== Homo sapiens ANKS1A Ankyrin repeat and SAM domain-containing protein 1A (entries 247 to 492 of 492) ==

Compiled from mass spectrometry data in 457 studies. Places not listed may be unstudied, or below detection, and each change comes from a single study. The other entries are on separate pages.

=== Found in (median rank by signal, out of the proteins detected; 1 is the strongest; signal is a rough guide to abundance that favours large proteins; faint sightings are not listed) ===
- peripheral blood leukemia cells; #3800 of 5600 (1 study)
- MM6 cells; #3900 of 5900 (1 study)
- germinal vesicle oocytes; #3900 of 6000 (1 study)
- NCI-H292 cells; #3900 of 6000 (1 study)
- intestinal epithelial cell monolayers; #3700 of 5500 (1 study)
- testis; #3800 of 5700 (1 study)
- TEX cells; #4200 of 6800 (1 study)
- UT-7 cells; #3900 of 5900 (1 study)
- COR-L24 cells; #4700 of 8500 (1 study)
- aortic endothelial cells; #4700 of 8600 (1 study)
- SKOV3-IP1 cells; #4100 of 6300 (1 study)
- GSC456 glioblastoma stem cells; #4300 of 7000 (1 study)
- iPSC-derived microglia; #4200 of 6700 (2 studies, 4200 to 4300)
- kidney tubulointerstitium; #4300 of 6800 (1 study)
- colon goblet cells; #4200 of 6800 (1 study)
- Mono-Mac-6 cells; #4000 of 6000 (1 study)
- NB4 cells; #4000 of 6000 (1 study)
- iPSC-derived midbrain dopaminergic neurons; #4300 of 6800 (2 studies, 3900 to 4600)
- breast; #4200 of 6600 (2 studies, 3400 to 5000)
- HAP1 cells; #4400 of 7200 (7 studies, 3200 to 5700)
- SK-N-BE(2) cells (Homo sapiens with Human alphaherpesvirus 3); #3900 of 5600 (1 study)
- NCI-H2030 cells; #4100 of 6200 (1 study)
- KCNR cells; #4900 of 8700 (1 study)
- ovarian tumor; #4500 of 7300 (3 studies, 4400 to 4500)
- colon organoids; #4600 of 7500 (1 study)
- PANC-1 cells; #4500 of 7200 (4 studies, 3500 to 5400)
- telencephalic organoids; #4100 of 5900 (1 study)
- MAST109 cells; #5000 of 8700 (1 study)
- LX-2 cells; #4600 of 7300 (2 studies, 4300 to 4800)
- QBI-293 cells; #4500 of 7000 (1 study)
- T47D cells; #4100 of 5900 (3 studies, 3700 to 4500)
- MFM223 and MDA-MB-231 cells; #4500 of 6900 (1 study)
- NCI-H1975 cells; #4800 of 7900 (1 study)
- A375 cells; #5000 of 8600 (2 studies, 4500 to 5500)
- MCF10A cells; #4600 of 7400 (3 studies, 4400 to 4900)
- HEK293 Flp-In cells; #5000 of 8400 (1 study)
- IMR-90 cells; #4700 of 7500 (1 study)
- A549 cells; #4900 of 8100 (6 studies, 3300 to 5200)
- articular chondrocytes; #4600 of 7200 (1 study)
- kidney cortex; #4300 of 6200 (1 study)
- thoracic aorta; #4500 of 6800 (1 study)
- SEM cells; #4900 of 8100 (1 study)
- trophectoderm-like cells; #5100 of 8600 (1 study)
- cancer-associated fibroblasts; #4400 of 6400 (1 study)
- KM12SM cells; #4500 of 6700 (1 study)
- RCC4 cells; #4400 of 6300 (1 study)
- retinal pigment epithelium; #4700 of 7100 (1 study)
- leukemic stem/progenitor cells; #4900 of 7800 (1 study)
- gastric cancer cell lines; #4900 of 7500 (1 study)
- SW620 cells; #4600 of 6800 (3 studies, 460 to 4700)
- neural progenitor cells; #4900 of 7500 (2 studies, 4800 to 5000)
- 293T cells (Homo sapiens with Severe acute respiratory syndrome coronavirus 2); #4900 of 7600 (1 study)
- RC-K8 cells; #5000 of 7800 (1 study)
- AsPC-1 cells; #4700 of 6700 (1 study)
- A2780 cells; #4900 of 7300 (1 study)
- 293T cells; #5000 of 7600 (1 study)
- U-87 MG cells; #5100 of 7900 (2 studies, 5000 to 5200)
- KYSE-270 cells; #5200 of 8300 (1 study)
- OPM-2 cells; #5200 of 8100 (1 study)
- T-ALL cells; #5000 of 7500 (1 study)
- LP-1 cells; #5200 of 8100 (1 study)
- liver metastasis; #4900 of 7000 (1 study)
- fibroblasts; #5000 of 7300 (1 study)
- fibroblasts (Homo sapiens with Murine respirovirus); #5000 of 7300 (1 study)
- mobilized peripheral blood CD34+ cells; #5300 of 8300 (1 study)
- prefrontal cortex; #5400 of 8500 (1 study)
- HMC3 cells; #5300 of 8200 (1 study)
- OV231 cells; #5000 of 7200 (1 study)
- Mast97 cells; #5500 of 8700 (1 study)
- PSN1 cells; #5800 of 8900 (1 study)
- SW480 cells; #5900 of 8500 (3 studies, 4700 to 6200)

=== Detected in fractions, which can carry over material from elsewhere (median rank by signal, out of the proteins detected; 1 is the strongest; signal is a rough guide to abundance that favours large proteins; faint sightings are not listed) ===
- HEK293T cells, gel filtration complex fractions; #450 of 1500 (1 study)
- metastatic melanoma tissue, extracellular vesicles; #1700 of 6000 (1 study)

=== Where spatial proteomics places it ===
- cytosol; U2OS cells, HEK293 cells
- cytosol, including cytoskeleton; HCC827 cells, U251 cells

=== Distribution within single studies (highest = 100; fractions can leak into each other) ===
- HCC1187 cells 100, LCC2 cells 71, HCC1937 cells 67, HCC70 cells 64, down to BT-549 cells 48
- HCC2157 cells 100, HCC1599 cells 68, MDA-MB-468 cells 68, MDA-MB-231 cells 66, down to MDA-MB-453 cells 44
- HT-29 cells 100, induced pluripotent stem cells 68, RKO cells 53
- embryoid bodies 100, embryonic stem cells 51, foreskin fibroblasts 39
- SH-4 cells 100, SK-MEL-1 cells 71, SK-MEL-3 cells 7, G-361 cells 7, down to A375 cells 2
- TT cells 100, COR-L24 cells 96, KYSE-270 cells 49, SU.86.86 cells 11
- HEK293T cells 100, U2OS cells 91, HCT116 cells 91, RPE1 cells 50
- SK-MEL-2 cells 100, MCF7 cells 26, NCI-H1975 cells 25, K562 cells 19, down to BLM cells 10
- Panc 10.05 cells 100, HPAC cells 75, PANC-1 cells 59, SW1990 cells 50, down to AsPC-1 cells 35
- fractions of neural stem cells: cytosol 100, whole 73, nucleus 28

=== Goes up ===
- doxycycline-induced EWSR1-FLI1 knockdown vs untreated [human A673 Ewing sarcoma cells with doxycycline-inducible EWSR1-FLI1 shRNA]: 2.5-fold (n=3)
- SARS-CoV-2 infection (24 h) vs mock [human Calu-3 cells]: 1.3-fold (n=3)
- 14 days of differentiation (PBS) vs undifferentiated [human neural stem cells differentiated in culture for 14 days vs human neural stem cells in culture]: 1.6-fold (n=3)
- embryoid body differentiation vs undifferentiated stem cells [embryoid bodies differentiated from human HS980 embryonic stem cells vs human HS980 embryonic stem cells]: 1.9-fold (n=3)
- neoplastic parenchyma vs histologically healthy acinar parenchyma [microdissected parenchymal regions of pancreas from pancreatic ductal adenocarcinoma patients]: 1.7-fold (n=9)
- HNF4A DNA-binding domain deletion vs wild type, at day 16 [immature hepatocytes (day 16 of differentiation) derived from human embryonic stem cells]: quantified only in Day 16 DBD mutant (n=4)
- elesclomol with CuCl2 vs vehicle (DMSO) [human HT-1080 fibrosarcoma cells]: 1.7-fold (n=3)
- induced hepatocytes vs iPSCs, both control [induced hepatocytes differentiated from human iPSCs in culture vs human induced pluripotent stem cells]: 1.6-fold (n=5)
- 9 days of differentiation vs undifferentiated iPSCs [human iPSC-derived NGN2-induced glial-free excitatory neurons (igNeurons) differentiated from iPSCs]: 1.6-fold (n=3)
- day 40 neurons vs undifferentiated iPSCs [human iPSC-derived NGN2-induced glial-free excitatory neurons (igNeurons) differentiated from iPSCs]: 1.6-fold (n=3)
- iPSC 201B7 vs parental dermal fibroblasts [human induced pluripotent stem cells 201B7 vs human dermal fibroblasts HDF1388 in culture]: 2.3-fold (n=3)
- day 7 of neuronal differentiation vs undifferentiated iPSCs [human KOLF2.1J iPSCs differentiated into neurons in culture]: 1.7-fold (n=5)
- day 10 of neuronal differentiation vs undifferentiated iPSCs [human KOLF2.1J iPSCs differentiated into neurons in culture]: 1.8-fold (n=5)
- day 14 of neuronal differentiation vs undifferentiated iPSCs [human KOLF2.1J iPSCs differentiated into neurons in culture]: 1.8-fold (n=5)
- day 21 of neuronal differentiation vs undifferentiated iPSCs [human KOLF2.1J iPSCs differentiated into neurons in culture]: 1.8-fold (n=5)
- day 28 of neuronal differentiation vs undifferentiated iPSCs [human KOLF2.1J iPSCs differentiated into neurons in culture]: 2.1-fold (n=5)
- differentiation day 2 (48 h) vs proliferating myoblasts (day -1) [immortalized human KM155C25 skeletal muscle satellite cells]: 1.4-fold (n=3)
- differentiation day 3 (72 h) vs proliferating myoblasts (day -1) [immortalized human KM155C25 skeletal muscle satellite cells]: 1.7-fold (n=3)
- differentiation day 4 (96 h) vs proliferating myoblasts (day -1) [immortalized human KM155C25 skeletal muscle satellite cells]: 2.1-fold (n=3)
- day 15 of differentiation vs day 0, wild type [human LUHMES cells differentiated towards neurons in culture]: 4-fold (n=3)
- radioresistant vs parental (radiosensitive) [human MDA-MB-231 triple-negative breast cancer cells]: 1.6-fold (n=3)
- IGF1 supplementation vs none, day 3 of differentiation [primary human myotubes differentiated in culture from skeletal muscle myoblasts in serum-free medium]: 1.8-fold (n=4)
- day 10 vs day 1 of differentiation, without IGF1 [primary human myotubes differentiated in culture from skeletal muscle myoblasts in serum-free medium]: 2.9-fold (n=4)
- day 10 vs day 1 of differentiation, with IGF1 [primary human myotubes differentiated in culture from skeletal muscle myoblasts in serum-free medium]: 2.4-fold (n=4)
- day 8 vs day 0 of neuronal induction, 2D culture [human ReNcell neural stem cells differentiated into neurons]: 1.5-fold (n=2)
- differentiated vs undifferentiated, wild type [human SH-SY5Y neuroblastoma cells]: 1.6-fold (n=3)
- differentiation for 10 days vs undifferentiated, wild type [human SH-SY5Y neuroblastoma cells]: 1.5-fold (n=3)
- 40 nM bis-HTE-dd-cGAMP for 18 h vs untreated [human THP-1 monocytic cells]: 1.7-fold (n=4)

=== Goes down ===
- BRAF-inhibitor-resistant A375R vs parental A375, both DMSO-treated [BRAF-inhibitor-resistant human A375R melanoma cells selected with PLX4032 vs human A375 melanoma cells]: 1.8-fold (n=4)
- day 25 vs day 0 of differentiation [human cerebral organoids derived from stem cells]: 1.3-fold (n=4)
- cortical organoids (IDMA medium) vs undifferentiated iPSCs [10-week cortical organoids differentiated from human induced pluripotent stem cells vs human induced pluripotent stem cells (UCLiOO017-A-1 line)]: 3.3-fold (n=3)
- cortical organoids (BrainPhys medium) vs undifferentiated iPSCs [10-week cortical organoids differentiated from human induced pluripotent stem cells vs human induced pluripotent stem cells (UCLiOO017-A-1 line)]: 3.6-fold (n=3)
- Barrett's esophagus vs normal esophagus [esophageal biopsies from humans]: 2.9-fold (n=5)
- PHLDA1 silencing vs control shRNA [human IMR-32 neuroblastoma cells stably transduced with shRNA lentivirus]: 1.7-fold (n=5)
- day 2 vs day 0 of neuronal differentiation [H9 human embryonic stem cells differentiating into induced neurons by NGN2 induction]: 1.3-fold (n=2)
- day 4 vs day 0 of neuronal differentiation [H9 human embryonic stem cells differentiating into induced neurons by NGN2 induction]: 1.4-fold (n=2)
- day 6 vs day 0 of neuronal differentiation [H9 human embryonic stem cells differentiating into induced neurons by NGN2 induction]: 1.4-fold (n=2)
- day 8 vs day 0 of neuronal differentiation [H9 human embryonic stem cells differentiating into induced neurons by NGN2 induction]: 1.4-fold (n=2)
- day 10 vs day 0 of neuronal differentiation [H9 human embryonic stem cells differentiating into induced neurons by NGN2 induction]: 1.4-fold (n=2)
- day 7 of differentiation vs day 0 iPSCs [human Ff-I01 iPSCs differentiated into hepatocyte-like cells in 2D culture]: 1.7-fold (n=3)
- day 9 of differentiation vs day 0 iPSCs [human Ff-I01 iPSCs differentiated into hepatocyte-like cells in 2D culture]: 1.4-fold (n=3)
- day 11 of differentiation vs day 0 iPSCs [human Ff-I01 iPSCs differentiated into hepatocyte-like cells in 2D culture]: 1.3-fold (n=3)
- day 17 of differentiation vs day 0 iPSCs [human Ff-I01 iPSCs differentiated into hepatocyte-like cells in 2D culture]: 1.9-fold (n=2)
- chronic BRAF-inhibitor resistant vs parental, both DMSO-treated [human K029A melanoma cells]: 2.1-fold (n=3)
- LNCaP prostate cancer cells vs benign RWPE-1 cells, both in MEM [human LNCaP prostate cancer cells vs human RWPE-1 benign prostate epithelial cells]: 1.7-fold (n=3)
- TGF-β1 vs untreated [conditioned medium of human LX-2 hepatic stellate cell line]: quantified only in Control (n=4)
- doxycycline-induced CDS2 knockout vs DMSO vehicle [human OMM2.5 uveal melanoma cells expressing Cas9 with a doxycycline-inducible CDS2 sgRNA]: 1.5-fold (n=3)
- 5 uM brequinar (24 h) vs DMSO [human PaTu-8988T pancreatic cancer cells]: 1.5-fold (n=3)
- retinoic acid (7 days) vs vehicle [human SH-SY5Y neuroblastoma cells]: quantified only in vehicle 7 d (n=3)
- TBXT-inhibiting DARPin D4 vs control DARPin E3_5, both with non-targeting sgRNA [human UM-Chor1 chordoma cells expressing Cas9]: 2.8-fold (n=3)
- TBXT-inhibiting DARPin D4 vs control DARPin E3_5, both with IGFBP3 knockout [human UM-Chor1 chordoma cells expressing Cas9]: 1.8-fold (n=3)

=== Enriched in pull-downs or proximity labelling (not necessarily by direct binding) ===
- BirA*-FLAG-HDLBP induced (doxycycline) vs uninduced, both with biotin [streptavidin pull-downs of biotinylated proteins from human HEK293 Flp-In T-REx cells carrying BirA*-FLAG-HDLBP]: quantified only in HDLBP BioID (n=2)
- HDAC1-BirA* pull-down vs BirA*-NLS [streptavidin pull-downs from human HEK293T cells transiently expressing BirA* fusion proteins]: 2.5-fold (n=3)
- BirA*-CoREST1 pull-down vs BirA*-NLS [streptavidin pull-downs from human HEK293T cells transiently expressing BirA* fusion proteins]: 2-fold (n=3)
- PSMA4-BirA* pull-down vs BirA* alone [streptavidin pull-downs from human HEK293T (Flp-In T-REx 293) cells with tetracycline-induced expression of the biotin ligase BirA*, grown with biotin]: 2.8-fold (n=4)
- PSMC2-BirA* pull-down vs BirA* alone [streptavidin pull-downs from human HEK293T (Flp-In T-REx 293) cells with tetracycline-induced expression of the biotin ligase BirA*, grown with biotin]: 4.8-fold (n=4)
- BioID2-LRRK2 pull-down vs BioID2 tag alone [BioID2 streptavidin pull-downs from human HEK293T cells]: 8.2-fold (n=9)
- NUDT5-3xFlag pull-down vs untagged control pull-down [anti-FLAG pull-downs from human HEK293T cells]: 2.8-fold (n=3, technical repeats)
- NUDT5 Y74F-3xFlag pull-down vs untagged control pull-down [anti-FLAG pull-downs from human HEK293T cells]: 2.3-fold (n=3, technical repeats)
- anti-DCAF1 pull-down vs IgG pull-down, VPR08 (150)-treated cells [immunoprecipitates from human JJN3 myeloma cells]: 2.8-fold (n=3)
- anti-DCAF1 pull-down vs IgG pull-down, VPR08 (300)-treated cells [immunoprecipitates from human JJN3 myeloma cells]: 3.1-fold (n=3)
- STAT1-TurboID vs TurboID-GFP, no IFN-α2 [streptavidin pull-downs of biotinylated proteins from human MRC-5/hTERT lung fibroblasts expressing TurboID fusions]: quantified only in STAT1 0 min (n=3)
- BirA-KINDLIN3 vs wild type, both with biotin [streptavidin pull-downs from human NB4 promyelocytic leukemia cells differentiated with ATRA for 7 days]: quantified only in BirA-KINDLIN3 + biotin (n=3)

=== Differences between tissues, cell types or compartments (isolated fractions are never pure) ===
- nucleus vs cytosol, resting cells [Homo sapiens CD4+ T cells]: 4-fold lower (n=3)
- membrane/organelle fraction vs cytosol, resting cells [Homo sapiens CD4+ T cells]: 2.8-fold lower (n=3)
- fibroblasts vs iPSCs [Homo sapiens]: 1.5-fold lower (n=3)
- foreskin fibroblasts vs H9 embryonic stem cells [Homo sapiens]: 1.5-fold lower (n=3)
- foreskin fibroblasts vs HS980 embryonic stem cells [Homo sapiens]: 1.3-fold lower (n=3)
- nuclear fraction vs cytoplasmic fraction [Homo sapiens HEK293F cells]: 2-fold lower (n=4)
- microsomes vs cell lysate [human HEK293T cells expressing cleavable epitope-tagged SEC61b]: 1.5-fold lower (n=3)
- HT-29 cells vs iPSCs [Homo sapiens]: 1.5-fold higher (n=3)
- neurites vs somata, wild-type ZNF804A [Homo sapiens iPSC-derived cortical neurons]: 2.1-fold higher (n=5)
- 100,000 g pellet vs 10,000 g pellet [extracellular vesicles from conditioned medium of human Jurkat cells]: 1.9-fold higher (n=3)
- liver sinusoidal endothelial cells vs hepatocytes [Homo sapiens]: 13-fold higher (n=3)
- nucleus vs whole cell input [human neural stem cells]: 2.6-fold lower (n=4)
- nucleus vs cytosol [human neural stem cells]: 3.5-fold lower (n=4)

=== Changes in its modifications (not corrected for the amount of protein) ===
- S1100 phosphorylation (Q92625): 10% serum (10 min) vs untreated [human HepG2 cells]: 4.6-fold higher (n=4)
- S29 phosphorylation (Q92625): 10% serum (10 min) vs untreated [human DLD-1 cells]: 24-fold higher (n=4)
- S29 phosphorylation (Q92625): 10% serum (10 min) vs untreated [human ML-1 cells]: 1.5-fold higher (n=4)
- S381 phosphorylation (Q92625): 4 days vs 0 min of differentiation [human pluripotent stem cells differentiating into cerebral organoids]: 1.4-fold higher (n=4)
- S381 phosphorylation (Q92625): 8 days vs 0 min of differentiation [human pluripotent stem cells differentiating into cerebral organoids]: 1.4-fold higher (n=4)
- S541 phosphorylation (Q92625): 10% serum (10 min) vs untreated [human HepG2 cells]: 140-fold higher (n=4)
- S589 phosphorylation (Q92625): 30 min anti-IgM stimulation vs unstimulated, both with DMSO solvent [human BL-2 Burkitt lymphoma cells]: 2.1-fold lower (n=2)
- S589 phosphorylation (Q92625): MRTX1257 (24 h) vs DMSO [human NCI-H358 lung cancer cells]: 1.4-fold lower (n=4)
- S589 phosphorylation (Q92625): 10% serum (10 min) vs untreated [human HaCaT cells]: 190-fold lower (n=4)
- S620 phosphorylation (Q92625): VEGFA (5 min) vs untreated [human coronary artery endothelial cells in culture]: 12-fold higher (n=4)
- S620 phosphorylation (Q92625): activation for 15 min vs unstimulated [human Jurkat T cells]: 7.3-fold higher (n=3)
- S620 phosphorylation (Q92625): activation for 6 h vs unstimulated [human Jurkat T cells]: 4.1-fold higher (n=3)
- S620 phosphorylation (Q92625): activation for 18 h vs unstimulated [human Jurkat T cells]: 3-fold higher (n=3)
- S620 phosphorylation (Q92625): okadaic acid vs untreated [human retinal pigment epithelial cells]: 1.5-fold higher (n=3)
- S620 phosphorylation (Q92625): lipid-tethered Siglec-9 glycopolypeptide vs vehicle, both with LPS for 5 min [CMAS knockout THP-1 macrophages stimulated with LPS]: 1.6-fold higher (n=3)
- S624 phosphorylation (Q92625): CRP-XL (10 µg/ml, 5 min) vs resting [washed blood platelets from healthy adult volunteers]: 2.5-fold lower (n=5)
- S624 phosphorylation (Q92625): 10% serum (10 min) vs untreated [human DLD-1 cells]: 1.7-fold lower (n=4)
- S624 phosphorylation (Q92625): 10% serum (10 min) vs untreated [human HaCaT cells]: 44-fold lower (n=4)
- S624 phosphorylation (Q92625): 10% serum (10 min) vs untreated [human ML-1 cells]: 2.1-fold lower (n=4)
- S626 phosphorylation (Q92625): 30 min anti-IgM stimulation vs unstimulated, both with DMSO solvent [human BL-2 Burkitt lymphoma cells]: 2-fold lower (n=2)
- S626 phosphorylation (Q92625): 10% serum (10 min) vs untreated [human cardiac myocytes (HCM) in culture]: 64-fold lower (n=4)
- S626 phosphorylation (Q92625): cisplatin for 24 h vs untreated, V5 control cells [human OVCAR5 ovarian cancer cells]: 2.6-fold higher (n=4)
- S626 phosphorylation (Q92625): DYRK1B-SFB overexpression (doxycycline, 36 h) vs DYRK1B control line [human RPE1 epithelial cells]: 1.4-fold lower (n=2)
- S626 phosphorylation (Q92625): differentiated adipocytes (solvent) vs preadipocytes [differentiated human SGBS adipocytes at day 12 vs human SGBS preadipocytes]: 4.5-fold higher (n=4)
- S628 phosphorylation (Q92625): differentiated adipocytes (solvent) vs preadipocytes [differentiated human SGBS adipocytes at day 12 vs human SGBS preadipocytes]: 4.1-fold higher (n=4)
- S634 phosphorylation (Q92625): overnight delay vs direct processing, both snap-frozen [mononuclear cells from acute myeloid leukemia patient blood, snap-frozen]: quantified only in overnight, snap-frozen (n=2)
- S647 phosphorylation (Q92625): 30 min anti-IgM stimulation vs unstimulated, both with DMSO solvent [human BL-2 Burkitt lymphoma cells]: 1.7-fold lower (n=2)
- S647 phosphorylation (Q92625): CRP-XL (10 µg/ml, 5 min) vs resting [washed blood platelets from healthy adult volunteers]: 1.8-fold lower (n=5)
- S647 phosphorylation (Q92625): 10% serum (10 min) vs untreated [human cardiac myocytes (HCM) in culture]: 3.4-fold lower (n=4)
- S647 phosphorylation (Q92625): activation for 15 min vs unstimulated [human Jurkat T cells]: 1.9-fold lower (n=3)
- S647 phosphorylation (Q92625): activation for 6 h vs unstimulated [human Jurkat T cells]: 3.7-fold lower (n=3)
- S647 phosphorylation (Q92625): activation for 18 h vs unstimulated [human Jurkat T cells]: 1.5-fold lower (n=3)
- S647 phosphorylation (Q92625): vvDD-IL2 vaccinia virus infection vs mock [human PANC-1 pancreatic carcinoma cells]: 1.6-fold lower (n=4)
- S647 phosphorylation (Q92625): USP7 inhibitor (2 h) vs untreated [human retinal pigment epithelial cells]: 1.9-fold lower (n=3)
- S647 phosphorylation (Q92625): USP7 inhibitor (4 h) vs untreated [human retinal pigment epithelial cells]: 1.6-fold lower (n=2)
- S647 phosphorylation (Q92625): differentiated adipocytes (solvent) vs preadipocytes [differentiated human SGBS adipocytes at day 12 vs human SGBS preadipocytes]: 3.6-fold higher (n=4)
- S647 phosphorylation (Q92625): SCF (8 min) vs untreated [human skin-derived mast cells cultured from skin]: 3.2-fold lower (n=3)
- S647 phosphorylation (Q92625): SCF (30 min) vs untreated [human skin-derived mast cells cultured from skin]: 2.8-fold lower (n=3)
- S647 phosphorylation (Q92625): SCF (8 min) vs untreated [human skin-derived mast cells cultured from foreskin tissue]: 3.2-fold lower (n=3)
- S647 phosphorylation (Q92625): SCF (30 min) vs untreated [human skin-derived mast cells cultured from foreskin tissue]: 2.8-fold lower (n=3)
- S647 phosphorylation (Q92625): soluble Siglec-9 glycopolypeptide vs vehicle, both with LPS for 5 min [CMAS knockout THP-1 macrophages stimulated with LPS]: 1.3-fold lower (n=3)
- S647 phosphorylation (Q92625): lipid-tethered Siglec-9 glycopolypeptide vs vehicle, both with LPS for 5 min [CMAS knockout THP-1 macrophages stimulated with LPS]: 2.1-fold lower (n=3)
- S652 phosphorylation (Q92625): 10% serum (10 min) vs untreated [human ML-1 cells]: 5.9-fold higher (n=4)
- S652 phosphorylation (Q92625): cisplatin for 24 h vs untreated, V5 control cells [human OVCAR5 ovarian cancer cells]: 3.6-fold higher (n=4)
- S661 phosphorylation (Q92625): USP7 inhibitor (4 h) vs untreated [human retinal pigment epithelial cells]: 1.5-fold lower (n=2)
- S661 phosphorylation (Q92625): okadaic acid vs untreated [human retinal pigment epithelial cells]: 1.7-fold lower (n=3)
- S661 phosphorylation (Q92625): MRTX1257 (72 h) vs DMSO [human SW837 colorectal cancer cells]: 1.7-fold lower (n=4)
- S663 phosphorylation (Q92625): 10% serum (10 min) vs untreated [human cardiac myocytes (HCM) in culture]: 16-fold higher (n=4)
- S663 phosphorylation (Q92625): 10% serum (10 min) vs untreated [human ML-1 cells]: 2.4-fold higher (n=4)
- S663 phosphorylation (Q92625): cisplatin for 24 h vs untreated, V5 control cells [human OVCAR5 ovarian cancer cells]: 1.9-fold lower (n=4)
- S663 phosphorylation (Q92625): cisplatin for 24 h vs untreated, V5-CT45 cells [human OVCAR5 ovarian cancer cells]: 2.2-fold lower (n=4)
- S663 phosphorylation (Q92625): okadaic acid vs untreated [human retinal pigment epithelial cells]: 1.4-fold lower (n=3)
- S663 phosphorylation (Q92625): 2 µM rosiglitazone vs solvent control [differentiated human SGBS adipocytes at day 12]: 5.3-fold higher (n=4)
- S663 phosphorylation (Q92625): MRTX1257 (72 h) vs DMSO [human SW837 colorectal cancer cells]: 1.9-fold lower (n=4)
- S666 phosphorylation (Q92625): 30 min anti-IgM stimulation vs unstimulated, both with DMSO solvent [human BL-2 Burkitt lymphoma cells]: 1.6-fold lower (n=2)
- S666 phosphorylation (Q92625): vvDD-IL2 vaccinia virus infection vs mock [human PANC-1 pancreatic carcinoma cells]: 2.1-fold lower (n=4)
- S677 phosphorylation (Q92625): CRP-XL (10 µg/ml, 5 min) vs resting [washed blood platelets from healthy adult volunteers]: 1.7-fold lower (n=5)
- S677 phosphorylation (Q92625): 10% serum (10 min) vs untreated [human cardiac myocytes (HCM) in culture]: 5.8-fold lower (n=4)
- S677 phosphorylation (Q92625): 10% serum (10 min) vs untreated [human DLD-1 cells]: 1.6-fold lower (n=4)
- S677 phosphorylation (Q92625): 10% serum (10 min) vs untreated [human HaCaT cells]: 1.9-fold lower (n=4)
- S677 phosphorylation (Q92625): brigatinib (2.5 µM, 24 h) vs untreated [human OVCAR-8 ovarian cancer cells]: 2.9-fold lower (n=3)
- S870 phosphorylation (Q92625): 10% serum (10 min) vs untreated [human BT-474 cells]: 3.9-fold lower (n=4)
- S870 phosphorylation (Q92625): 10% serum (10 min) vs untreated [human cardiac myocytes (HCM) in culture]: 3.5-fold lower (n=4)
- S887 phosphorylation (Q92625): 10% serum (10 min) vs untreated [human cardiac myocytes (HCM) in culture]: 1.7-fold higher (n=4)
- S887 phosphorylation (Q92625): 10% serum (10 min) vs untreated [human HaCaT cells]: 2-fold higher (n=4)
- S887 phosphorylation (Q92625): 10% serum (10 min) vs untreated [human ML-1 cells]: 1.5-fold higher (n=4)
- S887 phosphorylation (Q92625): vvDD-IL2 vaccinia virus infection vs mock [human PANC-1 pancreatic carcinoma cells]: 1.4-fold lower (n=4)
- S887 phosphorylation (Q92625): 2 µM rosiglitazone vs solvent control [differentiated human SGBS adipocytes at day 12]: 2.1-fold higher (n=4)
- S887 phosphorylation (Q92625): 4 days vs 0 min of differentiation [human pluripotent stem cells differentiating into cerebral organoids]: 1.5-fold lower (n=4)
- S887 phosphorylation (Q92625): LB-100 (4 µM, 12 h) vs untreated [human SW-480 colorectal adenocarcinoma cells]: 2-fold higher (n=4)
- S917 phosphorylation (Q92625): 10% serum (10 min) vs untreated [human DLD-1 cells]: 2.3-fold higher (n=4)
- S917 phosphorylation (Q92625): 10% serum (10 min) vs untreated [human HepG2 cells]: 6.6-fold higher (n=4)
- S917 phosphorylation (Q92625): 10% serum (10 min) vs untreated [human ML-1 cells]: 2.4-fold higher (n=4)
- T318 phosphorylation (Q92625): cisplatin for 24 h vs untreated, V5 control cells [human OVCAR5 ovarian cancer cells]: 2.1-fold lower (n=4)
- Y455 phosphotyrosine (Q92625): dasatinib (2 h) vs untreated [human 786-O renal cell carcinoma cells]: 6.4-fold lower (n=2)
- Y455 phosphorylation (Q92625): 30 min anti-IgM stimulation vs unstimulated, both with DMSO solvent [human BL-2 Burkitt lymphoma cells]: 2.2-fold higher (n=2)
- Y455 phosphotyrosine (Q92625): CRP-XL (10 µg/ml, 5 min) vs resting [washed blood platelets from healthy adult volunteers]: 1.7-fold higher (n=5)
- Y455 phosphorylation (Q92625): imatinib-resistant ImR vs parental K562, both drug-free [human K562 chronic myeloid leukemia cells and their imatinib-resistant derivative ImR]: 3.6-fold higher (n=4)
- Y455 phosphotyrosine (Q92625): BTK L528W vs wild-type BTK, both DMSO-treated [human TMD8 lymphoma cells expressing BTK]: 1.8-fold higher (n=2)
- Y455 phosphotyrosine (Q92625): pirtobrutinib vs DMSO in wild-type BTK cells [human TMD8 lymphoma cells expressing BTK]: 1.9-fold higher (n=2)
- Y455 phosphotyrosine (Q92625): pirtobrutinib vs DMSO in BTK L528W cells [human TMD8 lymphoma cells expressing BTK]: 1.7-fold higher (n=3)
- Y834 phosphorylation (Q92625): 30 min anti-IgM stimulation vs unstimulated, both with DMSO solvent [human BL-2 Burkitt lymphoma cells]: 2-fold higher (n=2)
- Y834 phosphotyrosine (Q92625): BTK L528W vs wild-type BTK, both DMSO-treated [human TMD8 lymphoma cells expressing BTK]: 1.5-fold higher (n=2)
- Y834 phosphotyrosine (Q92625): pirtobrutinib vs DMSO in wild-type BTK cells [human TMD8 lymphoma cells expressing BTK]: 2-fold higher (n=2)
- Y834 phosphotyrosine (Q92625): pirtobrutinib vs DMSO in BTK L528W cells [human TMD8 lymphoma cells expressing BTK]: 1.5-fold higher (n=3)